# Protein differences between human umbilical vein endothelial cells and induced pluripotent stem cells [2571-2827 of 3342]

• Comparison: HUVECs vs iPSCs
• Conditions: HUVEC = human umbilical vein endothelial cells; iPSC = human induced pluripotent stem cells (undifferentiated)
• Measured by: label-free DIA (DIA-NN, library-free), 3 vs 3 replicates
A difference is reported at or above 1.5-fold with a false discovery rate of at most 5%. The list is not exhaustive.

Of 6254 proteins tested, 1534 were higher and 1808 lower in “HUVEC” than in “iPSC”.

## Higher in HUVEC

| gene name | description | fold | consistent replicates |
| --- | --- | --- | --- |
| CNPY4 | Protein canopy homolog 4 | 2.4x | 3/3 |
| NRP2 | Neuropilin-2 | 2.4x | 3/3 |
| UBE2H | Ubiquitin-conjugating enzyme E2 H | 2.4x | 3/3 |
| RHOC/RHOA | Rho-related GTP-binding protein RhoC | 2.4x | 3/3 |
| WASHC4 | WASH complex subunit 4 | 2.4x | 3/3 |
| COPB1 | Coatomer subunit beta | 2.4x | 3/3 |
| GLIPR2 | Golgi-associated plant pathogenesis-related protein 1 | 2.4x | 3/3 |
| MAPK9 | Mitogen-activated protein kinase 9 | 2.4x | 3/3 |
| RAC1 | Ras-related C3 botulinum toxin substrate 1 | 2.4x | 3/3 |
| TRAM1 | Translocating chain-associated membrane protein 1 | 2.4x | 3/3 |
| STAT3 | Signal transducer and activator of transcription 3 | 2.4x | 3/3 |
| FN3KRP | Ketosamine-3-kinase | 2.4x | 3/3 |
| TBC1D13 | TBC1 domain family member 13 | 2.4x | 3/3 |
| NDUFS5 | NADH dehydrogenase [ubiquinone] iron-sulfur protein 5 | 2.4x | 3/3 |
| SSR3 | Translocon-associated protein subunit gamma | 2.3x | 3/3 |
| NPLOC4 | Nuclear protein localization protein 4 homolog | 2.3x | 3/3 |
| GRHPR | Glyoxylate reductase/hydroxypyruvate reductase | 2.3x | 3/3 |
| COPA | Coatomer subunit alpha | 2.3x | 3/3 |
| UFD1 | Ubiquitin recognition factor in ER-associated degradation protein 1 | 2.3x | 3/3 |
| CYFIP1 | Cytoplasmic FMR1-interacting protein 1 | 2.3x | 3/3 |
| PCYT2 | Ethanolamine-phosphate cytidylyltransferase | 2.3x | 3/3 |
| MPP1 | 55 kDa erythrocyte membrane protein | 2.3x | 3/3 |
| CTU2 | Cytoplasmic tRNA 2-thiolation protein 2 | 2.3x | 3/3 |
| TMX4 | Thioredoxin-related transmembrane protein 4 | 2.3x | 3/3 |
| NAPA | Alpha-soluble NSF attachment protein | 2.3x | 3/3 |
| GNPNAT1 | Glucosamine 6-phosphate N-acetyltransferase | 2.3x | 3/3 |
| CIAPIN1 | Anamorsin | 2.3x | 3/3 |
| ERBIN | Erbin | 2.3x | 3/3 |
| P4HB | Protein disulfide-isomerase | 2.3x | 3/3 |
| GPX8 | Probable glutathione peroxidase 8 | 2.3x | 3/3 |
| GALNS | N-acetylgalactosamine-6-sulfatase | 2.3x | 3/3 |
| RAB1B | Ras-related protein Rab-1B | 2.3x | 3/3 |
| ITPR2 | Inositol 1,4,5-trisphosphate-gated calcium channel ITPR2 | 2.3x | 3/3 |
| ARPC2 | Actin-related protein 2/3 complex subunit 2 | 2.3x | 3/3 |
| OGDH | 2-oxoglutarate dehydrogenase complex component E1 | 2.3x | 3/3 |
| BNIP1 | Vesicle transport protein SEC20 | 2.3x | 3/3 |
| AGAP3 | Arf-GAP with GTPase, ANK repeat and PH domain-containing protein 3 | 2.3x | 3/3 |
| FIS1 | Mitochondrial fission 1 protein | 2.3x | 3/3 |
| PCNT | Pericentrin | 2.3x | 3/3 |
| VPS4A | Vacuolar protein sorting-associated protein 4A | 2.3x | 3/3 |
| WDFY3 | WD repeat and FYVE domain-containing protein 3 | 2.3x | 3/3 |
| S100A9 | Protein S100-A9 | 2.3x | 3/3 |
| PRKD1/PRKD2 | Serine/threonine-protein kinase D1 | 2.3x | 3/3 |
| ANKFY1 | Rabankyrin-5 | 2.3x | 3/3 |
| HSDL2 | Hydroxysteroid dehydrogenase-like protein 2 | 2.3x | 3/3 |
| CAB39 | Calcium-binding protein 39 | 2.3x | 3/3 |
| TMEM70 | Transmembrane protein 70, mitochondrial | 2.3x | 3/3 |
| WRNIP1 | ATPase WRNIP1 | 2.3x | 3/3 |
| BPNT2 | Golgi-resident adenosine 3',5'-bisphosphate 3'-phosphatase | 2.3x | 3/3 |
| PPA1 | Inorganic pyrophosphatase | 2.3x | 3/3 |
| RPL22L1 | Ribosomal protein eL22-like | 2.3x | 3/3 |
| SLC12A6/SLC12A4 | Solute carrier family 12 member 6 | 2.3x | 3/3 |
| TFG | Protein TFG | 2.3x | 3/3 |
| RASA1 | Ras GTPase-activating protein 1 | 2.3x | 3/3 |
| TPP1 | Tripeptidyl-peptidase 1 | 2.3x | 3/3 |
| HDLBP | Vigilin | 2.3x | 3/3 |
| UBA6 | Ubiquitin-like modifier-activating enzyme 6 | 2.3x | 3/3 |
| MYL6B/MYL6 | Myosin light chain 6B | 2.3x | 3/3 |
| GYS1 | Glycogen [starch] synthase, muscle | 2.3x | 3/3 |
| LDLRAP1 | Low density lipoprotein receptor adapter protein 1 | 2.3x | 3/3 |
| VPS29 | Vacuolar protein sorting-associated protein 29 | 2.3x | 3/3 |
| XXYLT1 | Xyloside xylosyltransferase 1 | 2.3x | 3/3 |
| SLC30A7 | Zinc transporter 7 | 2.2x | 3/3 |
| COPB2 | Coatomer subunit beta' | 2.2x | 3/3 |
| ACSL4 | Long-chain-fatty-acid--CoA ligase 4 | 2.2x | 3/3 |
| VPS8 | Vacuolar protein sorting-associated protein 8 homolog | 2.2x | 3/3 |
| MYO6 | Unconventional myosin-VI | 2.2x | 3/3 |
| KLHL18 | Kelch-like protein 18 | 2.2x | 3/3 |
| CDC42 | Cell division control protein 42 homolog | 2.2x | 3/3 |
| SPART | Spartin | 2.2x | 3/3 |
| PGM3 | Phosphoacetylglucosamine mutase | 2.2x | 3/3 |
| COX11 | Cytochrome c oxidase assembly protein COX11, mitochondrial | 2.2x | 3/3 |
| UBE3C | Ubiquitin-protein ligase E3C | 2.2x | 3/3 |
| ASL | Argininosuccinate lyase | 2.2x | 3/3 |
| PSMD10 | 26S proteasome non-ATPase regulatory subunit 10 | 2.2x | 3/3 |
| GCLM | Glutamate--cysteine ligase regulatory subunit | 2.2x | 3/3 |
| C11orf68 | UPF0696 protein C11orf68 | 2.2x | 3/3 |
| DERA | Deoxyribose-phosphate aldolase | 2.2x | 3/3 |
| SRGAP2/SRGAP1 | SLIT-ROBO Rho GTPase-activating protein 2 | 2.2x | 3/3 |
| ITCH | E3 ubiquitin-protein ligase Itchy homolog | 2.2x | 3/3 |
| MFF | Mitochondrial fission factor | 2.2x | 3/3 |
| PTPN14 | Tyrosine-protein phosphatase non-receptor type 14 | 2.2x | 3/3 |
| MT-ND4 | NADH-ubiquinone oxidoreductase chain 4 | 2.2x | 3/3 |
| PNPLA8 | Calcium-independent phospholipase A2-gamma | 2.2x | 3/3 |
| CD46 | Membrane cofactor protein | 2.2x | 3/3 |
| POFUT1 | GDP-fucose protein O-fucosyltransferase 1 | 2.2x | 3/3 |
| NME2P1/NME2 | Putative nucleoside diphosphate kinase | 2.2x | 3/3 |
| LAMB1 | Laminin subunit beta-1 | 2.2x | 3/3 |
| FBXL18 | F-box/LRR-repeat protein 18 | 2.2x | 3/3 |
| FNDC3A | Fibronectin type-III domain-containing protein 3A | 2.2x | 3/3 |
| TIMP1 | Metalloproteinase inhibitor 1 | 2.2x | 3/3 |
| FUT11 | GDP-fucose protein O-fucosyltransferase 4 | 2.2x | 3/3 |
| MYH14 | Myosin-14 | 2.2x | 3/3 |
| TST | Thiosulfate sulfurtransferase | 2.2x | 3/3 |
| DENR | Density-regulated protein | 2.2x | 3/3 |
| KANK2 | KN motif and ankyrin repeat domain-containing protein 2 | 2.2x | 3/3 |
| LETM1 | Mitochondrial proton/calcium exchanger protein | 2.2x | 3/3 |
| ITGB5 | Integrin beta-5 | 2.2x | 3/3 |
| IDH3A | Isocitrate dehydrogenase [NAD] subunit alpha, mitochondrial | 2.2x | 3/3 |
| SNX4 | Sorting nexin-4 | 2.2x | 3/3 |
| TOR1A | Torsin-1A | 2.2x | 3/3 |
| RASA3 | Ras GTPase-activating protein 3 | 2.2x | 3/3 |
| NIPSNAP2 | Protein NipSnap homolog 2 | 2.2x | 3/3 |
| RSPRY1 | RING finger and SPRY domain-containing protein 1 | 2.2x | 3/3 |
| ATG7 | Ubiquitin-like modifier-activating enzyme ATG7 | 2.2x | 3/3 |
| CEP170 | Centrosomal protein of 170 kDa | 2.2x | 3/3 |
| MTFR1L | Mitochondrial fission regulator 1-like | 2.2x | 3/3 |
| SDCBP | Syntenin-1 | 2.2x | 3/3 |
| MINK1 | Misshapen-like kinase 1 | 2.1x | 3/3 |
| WASHC5 | WASH complex subunit 5 | 2.1x | 3/3 |
| AKAP10 | A-kinase anchor protein 10, mitochondrial | 2.1x | 3/3 |
| RAI14 | Ankycorbin | 2.1x | 3/3 |
| MAN1B1 | Endoplasmic reticulum mannosyl-oligosaccharide 1,2-alpha-mannosidase | 2.1x | 3/3 |
| ABI1 | Abl interactor 1 | 2.1x | 3/3 |
| NDUFA8 | NADH dehydrogenase [ubiquinone] 1 alpha subcomplex subunit 8 | 2.1x | 3/3 |
| VPS26B | Vacuolar protein sorting-associated protein 26B | 2.1x | 3/3 |
| UTRN | Utrophin | 2.1x | 3/3 |
| ADPRS | ADP-ribosylhydrolase ARH3 | 2.1x | 3/3 |
| SEC23IP | SEC23-interacting protein | 2.1x | 3/3 |
| ADARB1 | Double-stranded RNA-specific editase 1 | 2.1x | 3/3 |
| ACLY | ATP-citrate synthase | 2.1x | 3/3 |
| GLB1 | Beta-galactosidase | 2.1x | 3/3 |
| JMJD6 | Bifunctional arginine demethylase and lysyl-hydroxylase JMJD6 | 2.1x | 3/3 |
| ARHGEF18 | Rho guanine nucleotide exchange factor 18 | 2.1x | 3/3 |
| SKIC3 | Superkiller complex protein 3 | 2.1x | 3/3 |
| GNB4 | Guanine nucleotide-binding protein subunit beta-4 | 2.1x | 3/3 |
| MPST | 3-mercaptopyruvate sulfurtransferase | 2.1x | 3/3 |
| ABHD16A | Phosphatidylserine lipase ABHD16A | 2.1x | 3/3 |

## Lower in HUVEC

| gene | name | fold | consistent replicates |
| --- | --- | --- | --- |
| THYN1 | Thymocyte nuclear protein 1 | 2.5x | 3/3 |
| UTP14A | U3 small nucleolar RNA-associated protein 14 homolog A | 2.5x | 3/3 |
| PYCR1 | Pyrroline-5-carboxylate reductase 1, mitochondrial | 2.5x | 3/3 |
| POLR3A | DNA-directed RNA polymerase III subunit RPC1 | 2.5x | 3/3 |
| HNRNPK | Heterogeneous nuclear ribonucleoprotein K | 2.5x | 3/3 |
| C2CD5 | C2 domain-containing protein 5 | 2.5x | 3/3 |
| DHX40 | Probable ATP-dependent RNA helicase DHX40 | 2.5x | 3/3 |
| ALS2 | Alsin | 2.5x | 3/3 |
| TRA2A | Transformer-2 protein homolog alpha | 2.5x | 3/3 |
| SCAF8 | SR-related and CTD-associated factor 8 | 2.5x | 3/3 |
| SF3B3 | Splicing factor 3B subunit 3 | 2.5x | 3/3 |
| GLMN | Glomulin | 2.5x | 3/3 |
| TERF2 | Telomeric repeat-binding factor 2 | 2.5x | 3/3 |
| KMT2D | Histone-lysine N-methyltransferase 2D | 2.5x | 2/2 |
| PRPF3 | U4/U6 small nuclear ribonucleoprotein Prp3 | 2.5x | 3/3 |
| CDK16 | Cyclin-dependent kinase 16 | 2.5x | 3/3 |
| SCAF4 | SR-related and CTD-associated factor 4 | 2.5x | 3/3 |
| GSTCD | Glutathione S-transferase C-terminal domain-containing protein | 2.5x | 3/3 |
| RBM4 | RNA-binding protein 4 | 2.5x | 3/3 |
| SF3A1 | Splicing factor 3A subunit 1 | 2.5x | 3/3 |
| XPO4 | Exportin-4 | 2.4x | 3/3 |
| SMARCAD1 | SWI/SNF-related matrix-associated actin-dependent regulator of chromatin subfamily A containing DEAD/H box 1 | 2.4x | 3/3 |
| ELOVL5 | Very long chain fatty acid elongase 5 | 2.4x | 3/3 |
| NUP37 | Nucleoporin Nup37 | 2.4x | 3/3 |
| PPP1R10 | Serine/threonine-protein phosphatase 1 regulatory subunit 10 | 2.4x | 3/3 |
| SNRNP40 | U5 small nuclear ribonucleoprotein 40 kDa protein | 2.4x | 3/3 |
| NIFK | MKI67 FHA domain-interacting nucleolar phosphoprotein | 2.4x | 3/3 |
| AGPAT1 | 1-acyl-sn-glycerol-3-phosphate acyltransferase alpha | 2.4x | 3/3 |
| SRSF12 | Serine/arginine-rich splicing factor 12 | 2.4x | 2/2 |
| CHD8 | Chromodomain-helicase-DNA-binding protein 8 | 2.4x | 3/3 |
| SNU13 | NHP2-like protein 1 | 2.4x | 3/3 |
| NQO2 | Ribosyldihydronicotinamide dehydrogenase [quinone] | 2.4x | 3/3 |
| MAPKAPK3 | MAP kinase-activated protein kinase 3 | 2.4x | 2/2 |
| ARHGAP35 | Rho GTPase-activating protein 35 | 2.4x | 3/3 |
| SENP3 | Sentrin-specific protease 3 | 2.4x | 3/3 |
| TECR | Very-long-chain enoyl-CoA reductase | 2.4x | 3/3 |
| CNN3 | Calponin-3 | 2.4x | 3/3 |
| TBP | TATA-box-binding protein | 2.4x | 3/3 |
| THOC3 | THO complex subunit 3 | 2.4x | 3/3 |
| WTAP | Pre-mRNA-splicing regulator WTAP | 2.4x | 3/3 |
| USP39 | Ubiquitin carboxyl-terminal hydrolase 39 | 2.4x | 3/3 |
| PRPS2/PRPS1 | Ribose-phosphate pyrophosphokinase 2 | 2.4x | 3/3 |
| DSP | Desmoplakin | 2.4x | 3/3 |
| MPDZ | Multiple PDZ domain protein | 2.4x | 3/3 |
| EYA3 | Protein phosphatase EYA3 | 2.4x | 3/3 |
| RPRD2 | Regulation of nuclear pre-mRNA domain-containing protein 2 | 2.4x | 3/3 |
| CPVL | Probable serine carboxypeptidase CPVL | 2.4x | 3/3 |
| MED4 | Mediator of RNA polymerase II transcription subunit 4 | 2.4x | 3/3 |
| ODR4 | Protein odr-4 homolog | 2.4x | 3/3 |
| TRMT1L | tRNA (guanine(27)-N(2))-dimethyltransferase | 2.4x | 3/3 |
| CSTF3 | Cleavage stimulation factor subunit 3 | 2.4x | 3/3 |
| HIRA | Protein HIRA | 2.4x | 3/3 |
| ILF3 | Interleukin enhancer-binding factor 3 | 2.4x | 3/3 |
| DCAKD | Dephospho-CoA kinase domain-containing protein | 2.4x | 3/3 |
| POLA2 | DNA polymerase alpha subunit B | 2.4x | 3/3 |
| CTNNBL1 | Beta-catenin-like protein 1 | 2.4x | 3/3 |
| OSTM1 | Osteopetrosis-associated transmembrane protein 1 | 2.4x | 3/3 |
| PPWD1 | Peptidylprolyl isomerase domain and WD repeat-containing protein 1 | 2.4x | 3/3 |
| POLR2E | DNA-directed RNA polymerases I, II, and III subunit RPABC1 | 2.4x | 3/3 |
| ACAD11 | Acyl-CoA dehydrogenase family member 11 | 2.4x | 3/3 |
| SCARB1 | Scavenger receptor class B member 1 | 2.4x | 3/3 |
| RPP38 | Ribonuclease P protein subunit p38 | 2.4x | 3/3 |
| TARDBP | TAR DNA-binding protein 43 | 2.4x | 3/3 |
| HMG20A | High mobility group protein 20A | 2.4x | 3/3 |
| NSMCE4A | Non-structural maintenance of chromosomes element 4 homolog A | 2.4x | 3/3 |
| CPSF4 | Cleavage and polyadenylation specificity factor subunit 4 | 2.4x | 3/3 |
| FKBP8 | Peptidyl-prolyl cis-trans isomerase FKBP8 | 2.4x | 3/3 |
| EFTUD2 | 116 kDa U5 small nuclear ribonucleoprotein component | 2.4x | 3/3 |
| LSM8 | U6 snRNA-associated Sm-like protein LSm8 | 2.4x | 3/3 |
| GTPBP1 | GTP-binding protein 1 | 2.4x | 3/3 |
| YJU2 | Splicing factor YJU2 | 2.4x | 3/3 |
| INTS10 | Integrator complex subunit 10 | 2.4x | 3/3 |
| RBM5 | RNA-binding protein 5 | 2.4x | 3/3 |
| RPA3 | Replication protein A 14 kDa subunit | 2.3x | 3/3 |
| OGT | UDP-N-acetylglucosamine--peptide N-acetylglucosaminyltransferase 110 kDa subunit | 2.3x | 3/3 |
| MTFR1 | Mitochondrial fission regulator 1 | 2.3x | 3/3 |
| FEN1 | Flap endonuclease 1 | 2.3x | 3/3 |
| LIN7C | Protein lin-7 homolog C | 2.3x | 3/3 |
| RAVER1 | Ribonucleoprotein PTB-binding 1 | 2.3x | 3/3 |
| PUS1 | Pseudouridylate synthase 1 homolog | 2.3x | 3/3 |
| SNRPA1 | U2 small nuclear ribonucleoprotein A' | 2.3x | 3/3 |
| TAF9/TAF9B | Transcription initiation factor TFIID subunit 9 | 2.3x | 3/3 |
| KIAA0319L | Dyslexia-associated protein KIAA0319-like protein | 2.3x | 3/3 |
| NCBP2 | Nuclear cap-binding protein subunit 2 | 2.3x | 3/3 |
| NUP153 | Nuclear pore complex protein Nup153 | 2.3x | 3/3 |
| NUP54 | Nucleoporin p54 | 2.3x | 3/3 |
| DAZAP1 | DAZ-associated protein 1 | 2.3x | 3/3 |
| AGL | Glycogen debranching enzyme | 2.3x | 3/3 |
| SCAP | Sterol regulatory element-binding protein cleavage-activating protein | 2.3x | 2/2 |
| SF3B2 | Splicing factor 3B subunit 2 | 2.3x | 3/3 |
| HIF1AN | Hypoxia-inducible factor 1-alpha inhibitor | 2.3x | 3/3 |
| CTPS2 | CTP synthase 2 | 2.3x | 3/3 |
| SORD | Sorbitol dehydrogenase | 2.3x | 3/3 |
| DIMT1 | Dimethyladenosine transferase | 2.3x | 3/3 |
| SHMT2 | Serine hydroxymethyltransferase, mitochondrial | 2.3x | 3/3 |
| IMPACT | Protein IMPACT | 2.3x | 3/3 |
| FASN | Fatty acid synthase | 2.3x | 3/3 |
| HMBS | Porphobilinogen deaminase | 2.3x | 3/3 |
| DPH5 | Diphthine methyl ester synthase | 2.3x | 3/3 |
| FRG1 | Protein FRG1 | 2.3x | 3/3 |
| STXBP4 | Syntaxin-binding protein 4 | 2.3x | 2/2 |
| HNRNPF | Heterogeneous nuclear ribonucleoprotein F | 2.3x | 3/3 |
| MYO18A | Unconventional myosin-XVIIIa | 2.3x | 3/3 |
| EXOSC6 | Exosome complex component MTR3 | 2.3x | 3/3 |
| SREK1 | Splicing regulatory glutamine/lysine-rich protein 1 | 2.3x | 3/3 |
| API5 | Apoptosis inhibitor 5 | 2.3x | 3/3 |
| SF3A3 | Splicing factor 3A subunit 3 | 2.3x | 3/3 |
| TUBB2A/TUBB2B | Tubulin beta-2A chain | 2.3x | 3/3 |
| NUP35 | Nucleoporin NUP35 | 2.3x | 3/3 |
| DHX36 | ATP-dependent DNA/RNA helicase DHX36 | 2.3x | 3/3 |
| TBPL1 | TATA box-binding protein-like 1 | 2.3x | 3/3 |
| DCAF7 | DDB1- and CUL4-associated factor 7 | 2.3x | 3/3 |
| AKT2 | RAC-beta serine/threonine-protein kinase | 2.3x | 3/3 |
| DHPS | Deoxyhypusine synthase | 2.3x | 3/3 |
| RXRA/RXRB | Retinoic acid receptor RXR-alpha | 2.3x | 3/3 |
| RAB34 | Ras-related protein Rab-34 | 2.3x | 3/3 |
| TMX2 | Thioredoxin-related transmembrane protein 2 | 2.3x | 3/3 |
| TFIP11 | Tuftelin-interacting protein 11 | 2.3x | 3/3 |
| CEP104 | Centrosomal protein of 104 kDa | 2.3x | 3/3 |
| CASK | Peripheral plasma membrane protein CASK | 2.3x | 3/3 |
| ADD1 | Alpha-adducin | 2.3x | 3/3 |
| NOP16 | Nucleolar protein 16 | 2.3x | 3/3 |
| ADH5 | Alcohol dehydrogenase class-3 | 2.3x | 3/3 |
| MSI2 | RNA-binding protein Musashi homolog 2 | 2.2x | 3/3 |
| POLR2C | DNA-directed RNA polymerase II subunit RPB3 | 2.2x | 3/3 |
| CPSF7 | Cleavage and polyadenylation specificity factor subunit 7 | 2.2x | 3/3 |
| PUS7 | Pseudouridylate synthase 7 homolog | 2.2x | 3/3 |
| CDK13/CDK12 | Cyclin-dependent kinase 13 | 2.2x | 3/3 |
| INTS9 | Integrator complex subunit 9 | 2.2x | 3/3 |